Title: CREB1 cAMP responsive element binding protein 1, Equus caballus [F7ALB5]

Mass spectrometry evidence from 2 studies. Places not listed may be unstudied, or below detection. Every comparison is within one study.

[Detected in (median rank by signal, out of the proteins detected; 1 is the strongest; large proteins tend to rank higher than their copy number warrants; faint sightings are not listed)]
• superficial digital flexor tendon: no. 1800 of 4600 (1 study)
• deep digital flexor tendon: no. 1900 of 3900 (1 study)
• common digital extensor tendon: no. 2000 of 3800 (1 study)
• myofibroblasts: no. 2200 of 3200 (1 study)